Putative hydrolase MhqD (mhqD) in Bacillus subtilis [O34842]

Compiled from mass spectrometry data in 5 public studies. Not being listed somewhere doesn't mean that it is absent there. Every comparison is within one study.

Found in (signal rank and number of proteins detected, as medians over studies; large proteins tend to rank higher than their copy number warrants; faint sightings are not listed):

* spores and germinating cells — #410 of 1500 (1 study)
* spores — #690 of 1300 (1 study)
* pellicle biofilm — #1400 of 2500 (1 study)

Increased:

* 3% ethanol (60 min) vs untreated, in stressosome deletion strain — Bacillus subtilis PY79 cells with clean deletion of rsbRA-rsbS and all other stressosome components — 1.9-fold (n=3)
* 3% ethanol (60 min) vs untreated, in rsbRA/rsbS stop-codon strain — Bacillus subtilis PY79 cells with stop codons in rsbRA and rsbS and deletion of other stressosome components — 3.4-fold (n=3)
* 15 min at 54 °C vs before heat shock, wild type — Bacillus subtilis cultures grown in LB medium at 37 °C — 2.5-fold (n=3)
* 30 min at 54 °C vs before heat shock, ymcA deletion — Bacillus subtilis cultures grown in LB medium at 37 °C — 4-fold (n=3)
* 32 h vs 8 h of biofilm growth — pellicle biofilm of Bacillus subtilis NCIB 3610 — 1.7-fold (n=3)